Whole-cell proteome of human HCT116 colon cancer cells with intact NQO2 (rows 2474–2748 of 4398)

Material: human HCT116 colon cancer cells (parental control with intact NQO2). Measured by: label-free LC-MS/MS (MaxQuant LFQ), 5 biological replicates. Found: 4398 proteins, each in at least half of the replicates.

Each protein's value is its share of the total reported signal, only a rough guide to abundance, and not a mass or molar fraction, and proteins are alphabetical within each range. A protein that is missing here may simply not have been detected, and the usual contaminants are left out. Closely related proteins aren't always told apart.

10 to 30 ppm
Aladin (AAAS) [Q9NRG9]; Angio-associated migratory cell protein (AAMP) [Q13685]; Protein AAR2 homolog (AAR2) [Q9Y312]; Active breakpoint cluster region-related protein (ABR) [Q12979]; Alpha-adducin (ADD1) [P35611]; ADP-dependent glucokinase (ADPGK) [Q9BRR6]; Afadin (AFDN) [P55196]; A-kinase anchor protein 9 (AKAP9) [Q99996]; Anaphase-promoting complex subunit 1 (ANAPC1) [Q9H1A4]; AP-2 complex subunit sigma (AP2S1) [P53680]; DCC-interacting protein 13-alpha (APPL1) [Q9UKG1]; Rho GTPase-activating protein 29 (ARHGAP29) [Q52LW3]; E3 ubiquitin-protein ligase ARIH2 (ARIH2) [O95376]; ADP-ribosylation factor-like protein 6-interacting protein 4 (ARL6IP4) [Q66PJ3]; Beta-arrestin-1 (ARRB1) [P49407]; Acid ceramidase (ASAH1) [Q13510]; Argininosuccinate synthase (ASS1) [P00966]; Cysteine protease ATG4B (ATG4B) [Q9Y4P1]; Ubiquitin-like modifier-activating enzyme ATG7 (ATG7) [O95352]; Copper transport protein ATOX1 (ATOX1) [O00244]; ATP synthase F(0) complex subunit g, mitochondrial (ATP5MG) [O75964]; Myc box-dependent-interacting protein 1 (BIN1) [O00499]; Dual E2 ubiquitin-conjugating enzyme/E3 ubiquitin-protein ligase BIRC6 (BIRC6) [Q9NR09].
Nucleosome-remodeling factor subunit BPTF (BPTF) [Q12830]; Lys-63-specific deubiquitinase BRCC36 (BRCC3) [P46736]; UPF0489 protein C5orf22 (C5orf22) [Q49AR2]; UPF0488 protein C8orf33 (C8orf33) [Q9H7E9]; Calcium-binding protein 39 (CAB39) [Q9Y376]; Caspase-7 (CASP7) [P55210]; Caveolin-2 (CAV2) [P51636]; Caveolae-associated protein 3 (CAVIN3) [Q969G5]; E3 ubiquitin-protein ligase CBL (CBL) [P22681]; Coiled-coil domain-containing protein 137 (CCDC137) [Q6PK04]; Coiled-coil domain-containing protein 25 (CCDC25) [Q86WR0]; G2/mitotic-specific cyclin-B1 (CCNB1) [P14635]; Cyclin-K (CCNK) [O75909]; Cyclin-T1 (CCNT1) [O60563]; CD109 antigen (CD109) [Q6YHK3]; CD151 antigen (CD151) [P48509]; Cytidine deaminase (CDA) [P32320]; Cdc42 effector protein 4 (CDC42EP4) [Q9H3Q1]; CDC42 small effector protein 2 (CDC42SE2) [Q9NRR3]; Centrosomal protein of 131 kDa (CEP131) [Q9UPN4]; Cilia- and flagella-associated protein 298 (CFAP298) [P57076]; Craniofacial development protein 1 (CFDP1) [Q9UEE9]; Chromatin assembly factor 1 subunit A (CHAF1A) [Q13111].
Chromosome alignment-maintaining phosphoprotein 1 (CHAMP1) [Q96JM3]; Charged multivesicular body protein 2a (CHMP2A) [O43633]; Inhibitor of nuclear factor kappa-B kinase subunit alpha (CHUK) [O15111]; Citron Rho-interacting kinase (CIT) [O14578]; N-acylneuraminate cytidylyltransferase (CMAS) [Q8NFW8]; Cytochrome c oxidase assembly factor 7 (COA7) [Q96BR5]; Conserved oligomeric Golgi complex subunit 2 (COG2) [Q14746]; Conserved oligomeric Golgi complex subunit 4 (COG4) [Q9H9E3]; Catechol O-methyltransferase (COMT) [P21964]; COP9 signalosome complex subunit 7b (COPS7B) [Q9H9Q2]; Carnitine O-palmitoyltransferase 2, mitochondrial (CPT2) [P23786]; Protein disulfide isomerase CRELD2 (CRELD2) [Q6UXH1]; Very large A-kinase anchor protein (CRYBG3) [Q68DQ2]; Tyrosine-protein kinase CSK (CSK) [P41240]; Cysteine and glycine-rich protein 2 (CSRP2) [Q16527]; Cleavage stimulation factor subunit 1 (CSTF1) [Q05048]; Catenin alpha-2 (CTNNA2) [P26232]; Cathepsin Z (CTSZ) [Q9UBR2]; Coxsackievirus and adenovirus receptor (CXADR) [P78310]; Lanosterol 14-alpha demethylase (CYP51A1) [Q16850]; Aspartate--tRNA ligase, mitochondrial (DARS2) [Q6PI48]; Lariat debranching enzyme (DBR1) [Q9UK59]; DDB1- and CUL4-associated factor 7 (DCAF7) [P61962].
ATP-dependent RNA helicase DDX55 (DDX55) [Q8NHQ9]; Differentially expressed in FDCP 6 homolog (DEF6) [Q9H4E7]; D-glutamate cyclase, mitochondrial (DGLUCY) [Q7Z3D6]; Dehydrogenase/reductase SDR family member 7 (DHRS7) [Q9Y394]; ATP-dependent DNA/RNA helicase DHX36 (DHX36) [Q9H2U1]; ATP-dependent RNA helicase DHX8 (DHX8) [Q14562]; Disco-interacting protein 2 homolog B (DIP2B) [Q9P265]; DIS3-like exonuclease 2 (DIS3L2) [Q8IYB7]; DnaJ homolog subfamily B member 4 (DNAJB4) [Q9UDY4]; DnaJ homolog subfamily C member 5 (DNAJC5) [Q9H3Z4]; EH domain-binding protein 1-like protein 1 (EHBP1L1) [Q8N3D4]; Translation initiation factor eIF2B subunit beta (EIF2B2) [P49770]; Eukaryotic translation initiation factor 4E type 2 (EIF4E2) [O60573]; Eukaryotic translation initiation factor 4E-binding protein 1 (EIF4EBP1) [Q13541]; ER membrane protein complex subunit 2 (EMC2) [Q15006]; Alpha-endosulfine (ENSA) [O43768]; Endoplasmic reticulum-Golgi intermediate compartment protein 2 (ERGIC2) [Q96RQ1]; Protein FAM50A (FAM50A) [Q14320]; Protein FAM91A1 (FAM91A1) [Q658Y4]; FAST kinase domain-containing protein 2, mitochondrial (FASTKD2) [Q9NYY8]; F-box only protein 22 (FBXO22) [Q8NEZ5]; rRNA-processing protein FCF1 homolog (FCF1) [Q9Y324]; Fermitin family homolog 1 (FERMT1) [Q9BQL6].
Peptidyl-prolyl cis-trans isomerase FKBP8 (FKBP8) [Q14318]; FLYWCH family member 2 (FLYWCH2) [Q96CP2]; Focadhesin (FOCAD) [Q5VW36]; Protein furry homolog-like (FRYL) [O94915]; Alpha-(1,6)-fucosyltransferase (FUT8) [Q9BYC5]; ADP-ribosylation factor-binding protein GGA1 (GGA1) [Q9UJY5]; Growth hormone-inducible transmembrane protein (GHITM) [Q9H3K2]; Golgi-associated plant pathogenesis-related protein 1 (GLIPR2) [Q9H4G4]; Mannose-1-phosphate guanylyltransferase regulatory subunit alpha (GMPPA) [Q96IJ6]; Mannose-1-phosphate guanylyltransferase catalytic subunit beta (GMPPB) [Q9Y5P6]; Glucosamine-6-phosphate deaminase 2 (GNPDA2) [Q8TDQ7]; Glutathione S-transferase kappa 1 (GSTK1) [Q9Y2Q3]; Protein Hikeshi (HIKESHI) [Q53FT3]; Adenosine 5'-monophosphoramidase HINT2 (HINT2) [Q9BX68]; Heat shock factor protein 1 (HSF1) [Q00613]; Interferon-induced protein with tetratricopeptide repeats 5 (IFIT5) [Q13325]; U3 small nucleolar ribonucleoprotein protein IMP4 (IMP4) [Q96G21]; Integrator complex subunit 7 (INTS7) [Q9NVH2]; Integrin alpha-V (ITGAV) [P06756]; Histone acetyltransferase KAT7 (KAT7) [O95251]; Kinesin-like protein KIF14 (KIF14) [Q15058]; Kinesin-like protein KIF21A (KIF21A) [Q7Z4S6]; Kinesin-like protein KIFC1 (KIFC1) [Q9BW19].
Kinesin light chain 3 (KLC3) [Q6P597]; L-2-hydroxyglutarate dehydrogenase, mitochondrial (L2HGDH) [Q9H9P8]; Ragulator complex protein LAMTOR5 (LAMTOR5) [O43504]; LEM domain-containing protein 2 (LEMD2) [Q8NC56]; RNA polymerase-associated protein LEO1 (LEO1) [Q8WVC0]; LIM and senescent cell antigen-like-containing domain protein 1 (LIMS1/LIMS2) [P48059]; Large subunit GTPase 1 homolog (LSG1) [Q9H089]; Protein LSM14 homolog B (LSM14B) [Q9BX40]; Leucine zipper protein 1 (LUZP1) [Q86V48]; Tyrosine-protein kinase Lyn (LYN) [P07948]; Mitotic spindle assembly checkpoint protein MAD1 (MAD1L1) [Q9Y6D9]; Hepatocyte growth factor receptor (MET) [P08581]; Glutathione S-transferase 3, mitochondrial (MGST3) [O14880]; MICOS complex subunit MIC13 (MICOS13) [Q5XKP0]; MOB-like protein phocein (MOB4) [Q9Y3A3]; MORC family CW-type zinc finger protein 3 (MORC3) [Q14149]; Mortality factor 4-like protein 2 (MORF4L2) [Q15014]; MAGUK p55 subfamily member 7 (MPP7) [Q5T2T1]; rRNA methyltransferase 3, mitochondrial (MRM3) [Q9HC36]; Large ribosomal subunit protein uL13m (MRPL13) [Q9BYD1]; Large ribosomal subunit protein uL15m (MRPL15) [Q9P015]; Large ribosomal subunit protein bL27m (MRPL27) [Q9P0M9]; Large ribosomal subunit protein mL38 (MRPL38) [Q96DV4].
Large ribosomal subunit protein mL42 (MRPL42) [Q9Y6G3]; Large ribosomal subunit protein mL49 (MRPL49) [Q13405]; Large ribosomal subunit protein mL50 (MRPL50) [Q8N5N7]; Large ribosomal subunit protein mL52 (MRPL52) [Q86TS9]; Large ribosomal subunit protein mL54 (MRPL54) [Q6P161]; Large ribosomal subunit protein mL62 (MRPL58) [Q14197]; Large ribosomal subunit protein mL66 (MRPS18A) [Q9NVS2]; Small ribosomal subunit protein uS5m (MRPS5) [P82675]; Myocardin-related transcription factor B (MRTFB) [Q9ULH7]; Asparaginyl-tRNA synthetase (NARS2) [Q96I59]; Nuclear cap-binding protein subunit 2 (NCBP2) [P52298]; Nicastrin (NCSTN) [Q92542]; NADH dehydrogenase [ubiquinone] 1 beta subcomplex subunit 3 (NDUFB3) [O43676]; Serine/threonine-protein kinase Nek9 (NEK9) [Q8TD19]; Negative elongation factor E (NELFE) [P18615]; Deaminated glutathione amidase (NIT1) [Q86X76]; Nucleolar protein 3 (NOL3) [O60936]; Nucleolar MIF4G domain-containing protein 1 (NOM1) [Q5C9Z4]; Nuclear receptor-binding protein (NRBP1) [Q9UHY1]; 5'(3')-deoxyribonucleotidase, cytosolic type (NT5C) [Q8TCD5]; Oxidized purine nucleoside triphosphate hydrolase (NUDT1) [P36639]; Origin recognition complex subunit 3 (ORC3) [Q9UBD5]; Osteoclast-stimulating factor 1 (OSTF1) [Q92882].
3-oxoacyl-[acyl-carrier-protein] synthase, mitochondrial (OXSM) [Q9NWU1]; Serine/threonine-protein kinase PAK 1 (PAK1) [Q13153]; p21-activated protein kinase-interacting protein 1 (PAK1IP1) [Q9NWT1]; Protein PBDC1 (PBDC1) [Q9BVG4]; Choline-phosphate cytidylyltransferase A (PCYT1A) [P49585]; cGMP-dependent 3',5'-cyclic phosphodiesterase (PDE2A) [O00408]; PDZ and LIM domain protein 2 (PDLIM2) [Q96JY6]; Sister chromatid cohesion protein PDS5 homolog B (PDS5B) [Q9NTI5]; Prefoldin subunit 4 (PFDN4) [Q9NQP4]; Prefoldin subunit 5 (PFDN5) [Q99471]; Prefoldin subunit 6 (PFDN6) [O15212]; Polyhomeotic-like protein 2 (PHC2) [Q8IXK0]; PH-interacting protein (PHIP) [Q8WWQ0]; Pleckstrin homology-like domain family A member 2 (PHLDA2) [Q53GA4]; PIH1 domain-containing protein 1 (PIH1D1) [Q9NWS0]; Peptidyl-prolyl cis-trans isomerase NIMA-interacting 4 (PIN4) [Q9Y237]; Phosphatidylinositol 5-phosphate 4-kinase type-2 alpha (PIP4K2A) [P48426]; Serine/threonine-protein kinase N1 (PKN1) [Q16512]; 1-phosphatidylinositol 4,5-bisphosphate phosphodiesterase gamma-2 (PLCG2) [P16885]; Xaa-Arg dipeptidase (PM20D2) [Q8IYS1]; Probable thioesterase PNKD (PNKD) [Q8N490]; Patatin-like phospholipase domain-containing protein 6 (PNPLA6) [Q8IY17]; Protein O-glucosyltransferase 3 (POGLUT3) [Q7Z4H8].
DNA polymerase beta (POLB) [P06746]; Polymerase delta-interacting protein 2 (POLDIP2) [Q9Y2S7]; Peptidyl-prolyl cis-trans isomerase-like 3 (PPIL3) [Q9H2H8]; Serine/threonine-protein phosphatase 2A 65 kDa regulatory subunit A beta isoform (PPP2R1B) [P30154]; Peptidylprolyl isomerase domain and WD repeat-containing protein 1 (PPWD1) [Q96BP3]; 5'-AMP-activated protein kinase catalytic subunit alpha-1 (PRKAA1) [Q13131]; Protein arginine N-methyltransferase 3 (PRMT3) [O60678]; Endothelial protein C receptor (PROCR) [Q9UNN8]; Mitochondrial ribonuclease P catalytic subunit (PRORP) [O15091]; Serine/threonine-protein kinase PRP4 homolog (PRP4K) [Q13523]; Pre-mRNA-splicing factor 38A (PRPF38A) [Q8NAV1]; Phosphoserine phosphatase (PSPH) [P78330]; Pseudouridine-5'-phosphatase (PUDP) [Q08623]; Transcriptional activator protein Pur-alpha (PURA) [Q00577]; E3 ubiquitin-protein ligase RAD18 (RAD18) [Q9NS91]; Ankycorbin (RAI14) [Q9P0K7]; Retinoblastoma-binding protein 5 (RBBP5) [Q15291]; E3 ubiquitin-protein ligase RBBP6 (RBBP6) [Q7Z6E9]; RNA binding protein fox-1 homolog 2 (RBFOX2/RBFOX1) [O43251]; Probable RNA-binding protein 19 (RBM19) [Q9Y4C8]; Retinoid-binding protein 7 (RBP7) [Q96R05]; RNA 3'-terminal phosphate cyclase-like protein (RCL1) [Q9Y2P8]; RalBP1-associated Eps domain-containing protein 1 (REPS1) [Q96D71].
All-trans-retinol 13,14-reductase (RETSAT) [Q6NUM9]; Serine/threonine-protein kinase RIO1 (RIOK1) [Q9BRS2]; E3 ubiquitin-protein ligase RNF126 (RNF126) [Q9BV68]; mRNA-capping enzyme (RNGTT) [O60942]; Ribonuclease P protein subunit p30 (RPP30) [P78346]; Ribonuclease P protein subunit p40 (RPP40) [O75818]; Regulation of nuclear pre-mRNA domain-containing protein 1A (RPRD1A) [Q96P16]; Small ribosomal subunit protein eS4, Y isoform 1 (RPS4Y1) [P22090]; Ribosomal protein S6 kinase alpha-3 (RPS6KA3) [P51812]; Ras-related protein R-Ras (RRAS) [P10301]; Remodeling and spacing factor 1 (RSF1) [Q96T23]; Phosphatidylinositol-3-phosphatase SAC1 (SACM1L) [Q9NTJ5]; Syntenin-1 (SDCBP) [O00560]; Stromal cell-derived factor 2-like protein 1 (SDF2L1) [Q9HCN8]; SEC14-like protein 2 (SEC14L2) [O76054]; Selenoprotein F (SELENOF) [O60613]; SH3 domain-binding protein 1 (SH3BP1) [Q9Y3L3]; SWI/SNF-related matrix-associated actin-dependent regulator of chromatin subfamily A containing DEAD/H box 1 (SMARCAD1) [Q9H4L7]; SWI/SNF-related matrix-associated actin-dependent regulator of chromatin subfamily B member 1 (SMARCB1) [Q12824]; Sphingomyelin phosphodiesterase 4 (SMPD4) [Q9NXE4]; Smoothelin (SMTN) [P53814]; Synaptosomal-associated protein 29 (SNAP29) [O95721]; Transcription factor Sp3 (SP3) [Q02447].
Sperm-associated antigen 7 (SPAG7) [O75391]; Msx2-interacting protein (SPEN) [Q96T58]; Maspardin (SPG21) [Q9NZD8]; Spindlin-1 (SPIN1/SPIN3) [Q9Y657]; Serine/arginine-rich splicing factor 4 (SRSF4) [Q08170]; Sulfiredoxin-1 (SRXN1) [Q9BYN0]; Signal transducing adapter molecule 2 (STAM2) [O75886]; Serine/threonine-protein kinase 10 (STK10) [O94804]; Striatin-4 (STRN4) [Q9NRL3]; E3 ubiquitin-protein ligase CHIP (STUB1) [Q9UNE7]; SURP and G-patch domain-containing protein 2 (SUGP2) [Q8IX01]; SUN domain-containing protein 2 (SUN2) [Q9UH99]; ATP-dependent RNA helicase SUPV3L1, mitochondrial (SUPV3L1) [Q8IYB8]; Supervillin (SVIL) [O95425]; Nesprin-2 (SYNE2) [Q8WXH0]; Transforming acidic coiled-coil-containing protein 1 (TACC1) [O75410]; Translational activator of cytochrome c oxidase 1 (TACO1) [Q9BSH4]; Antigen peptide transporter 1 (TAP1) [Q03518]; Protein TASOR (TASOR) [Q9UK61]; Tax1-binding protein 3 (TAX1BP3) [O14907]; TBC1 domain family member 10B (TBC1D10B) [Q4KMP7]; Tuftelin-interacting protein 11 (TFIP11) [Q9UBB9]; Probable tRNA(His) guanylyltransferase (THG1L) [Q9NWX6].
THO complex subunit 6 (THOC6) [Q86W42]; Calcium load-activated calcium channel (TMCO1) [Q9UM00]; Transmembrane protein 214 (TMEM214) [Q6NUQ4]; Transmembrane protein 33 (TMEM33) [P57088]; Tropomyosin alpha-1 chain (TPM1) [P09493]; tRNA (adenine(58)-N(1))-methyltransferase non-catalytic subunit TRM6 (TRMT6) [Q9UJA5]; Tuberin (TSC2) [P49815]; Thioredoxin, mitochondrial (TXN2) [Q99757]; Thioredoxin-like protein 4A (TXNL4A) [P83876]; Ubiquitin-conjugating enzyme E2 G2 (UBE2G2) [P60604]; Putative E3 ubiquitin-protein ligase UBR7 (UBR7) [Q8N806]; Ufm1-specific protease 2 (UFSP2) [Q9NUQ7]; Uroporphyrinogen decarboxylase (UROD) [P06132]; von Willebrand factor A domain-containing protein 8 (VWA8) [A3KMH1]; WW domain-containing adapter protein with coiled-coil (WAC) [Q9BTA9]; Actin nucleation-promoting factor WASL (WASL) [O00401]; WD repeat and FYVE domain-containing protein 1 (WDFY1) [Q8IWB7]; Exportin-T (XPOT) [O43592]; Tyrosine-protein kinase Yes (YES1) [P07947]; YTH domain-containing protein 1 (YTHDC1) [Q96MU7]; Zinc finger CCCH domain-containing protein 18 (ZC3H18) [Q86VM9]; Zinc finger homeobox protein 3 (ZFHX3) [Q15911].